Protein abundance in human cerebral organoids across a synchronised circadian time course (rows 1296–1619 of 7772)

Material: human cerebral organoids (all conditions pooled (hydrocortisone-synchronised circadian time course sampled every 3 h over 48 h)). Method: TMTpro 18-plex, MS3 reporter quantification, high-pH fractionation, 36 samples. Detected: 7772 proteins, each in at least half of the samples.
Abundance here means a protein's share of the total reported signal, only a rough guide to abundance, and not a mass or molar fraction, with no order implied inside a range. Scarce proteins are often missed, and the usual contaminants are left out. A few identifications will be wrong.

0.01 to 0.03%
  ABHD10
  ABHD14B
  ACACA
  ACOT9
  ACTC1/ACTG2/ACTA2/…
  ACYP1
  AFDN
  AIP
  AKAP9
  AKR1C1/AKR1C3
  AKT1
  ALDH1B1
  ALDH4A1
  AMPH
  ANKFY1
  ANP32B
  AP1G1
  AP3D1
  AP3M1
  AP3S1
  API5
  APRT
  ARF5
  ARL2
  ARPC3
  ARPC4
  ASNS
  ASS1
  ATL3
  ATP11C
  ATP13A1
  ATP1B3
  ATP2B2
  ATP2C1
  ATP5F1D
  ATP6V0D1
  ATXN2L
  BACC1
  BAZ1B
  BCAT1
  BCLAF1
  BIN1
  CAPN2
  CAPNS1
  CAT
  CBX5
  CCDC22
  CD200
  CDC5L
  CEP170
  CEP95
  CETN2
  CHD3
  CHMP2A
  CLASP1
  CLINT1
  CLPP
  CMBL
  CNN2
  COA3
  COL4A5
  COL6A2
  COPG2
  COPS8
  CORO1A
  CORO7
  CRAT
  CRYL1
  CRYM
  CSK
  CSTF1
  CTBP1
  CTBS
  CTH
  CTNNBL1
  CTSC
  CUTA
  CYP51A1
  DCAF7
  DDX21
  DDX42
  DGLUCY
  DKC1
  DLGAP4
  DNAJA2
  DNAJB11
  DNAJC19
  ECPAS
  EDF1
  EDIL3
  EEF1E1
  EFNB1
  EIF2AK2
  EIF3K
  EIF4E
  EIF5
  ELP2
  EMC1
  EML1
  EPM2AIP1
  ERC1
  ERLIN1
  ETFDH
  EXOC2
  EXOC4
  EXOC5
  FAHD2A/FAHD2B
  FAM3C
  FAM98B
  FARSA
  FBLN1
  FUBP3
  FYN
  GBE1
  GCA
  GEMIN5
  GLB1
  GLDC
  GLYR1
  GMPPA
  GORASP2
  GPC1
  GTPBP1
  HARS2
  HDAC6
  HGS
  HINT2
  HMGB2
  HMOX2
  HNRNPH2
  HNRNPK
  HNRNPLL
  HNRNPM
  HPCAL1/HPCA
  HSDL2
  HSP90AB2P
  HSPA4L
  HSPG2
  IGFBP7
  IKBIP
  IPO9
  ISLR2
  ISOC1
  IST1
  KBTBD11
  KIF3B
  KLC4
  KYAT3
  LAMP2
  LANCL1
  LGALSL
  LMAN1
  LRPAP1
  LSM14B
  LSM6
  LYPLA2
  LYPLAL1
  MANBA
  MARK3
  MCM3
  MCM4
  MCM5
  METAP1
  MOB1A
  MPDZ
  MPST
  MTA2
  MYOF
  NAGK
  NAT10
  NBAS
  NCAM2
  NCBP1
  NCLN
  NDUFA2
  NDUFS2
  NDUFS7
  NHERF1
  NHLRC2
  NIPSNAP2
  NMT1
  NOMO2/NOMO3
  NOP2
  NPC2
  NPLOC4
  NRXN1
  NSUN2
  NT5DC2
  NUDT16
  NUP107
  OCIAD1
  OXSR1
  PABPN1
  PALS2
  PCCA
  PCNP
  PDAP1
  PDCD5
  PDS5A
  PDXDC1
  PELP1
  PFAS
  PFDN1
  PGM2
  PHIP
  PIR
  PLBD2
  PLCG1
  PLRG1
  POLR2A
  PPIH
  PPP1R2/PPP1R2B
  PRKCSH
  PRKRA
  PRMT5
  PRP4K
  PRRC1
  PSMD9
  PTGES2
  PTK2
  PTMS
  PTPN11
  PTPN23
  PTPRZ1
  PUM1
  PYCR2
  QKI
  RAB13
  RAB8B
  RAD50
  RAP1B/RAP1BL
  RDH11
  RHEB
  RNF2
  ROCK2
  RPL27
  RPL35
  RPL37A
  RPRD1B
  RPS23
  RPS6KA1
  RRAS2
  RSF1
  SARM1
  SART1
  SART3
  SBF1
  SCIN
  SCRIB
  SDSL
  SEC16A
  SEC23B
  SEC23IP
  SEPHS1
  SEPTIN6
  SERPINF1
  SF3B5
  SGPL1
  SHROOM2
  SLC12A2
  SLC16A1
  SLC25A11
  SMCHD1
  SNCB
  SNRPN/SNRPB
  SNU13
  SNW1
  SNX12
  SNX27
  SQLE
  SRGAP2
  SRPRA
  STAT3
  STAU2
  STMN2
  STRBP
  STRN4
  SUB1
  SUN1
  SUPT5H
  SYN1
  SYT1
  TAOK1
  TBCD
  TEX10
  TFCP2
  TFG
  TJP1
  TMED2
  TMEM205
  TMOD3
  TMT1A
  TMX1
  TNIK
  TOLLIP
  TOMM22
  TPP1
  TRNT1
  TSG101
  TST
  TUBB4A
  TUBB6
  TXLNA
  TXNDC17
  TXNDC5
  UBA3
  UBAP2L
  UBE2K
  UBR4
  UFD1
  UMPS
  UQCRB
  USP39
  VBP1
  VPS11
  VPS26B
  VPS33A
  VPS45
  WDR47
  WDR5
  WNK1
  WRNIP1
  YKT6
  ZFYVE16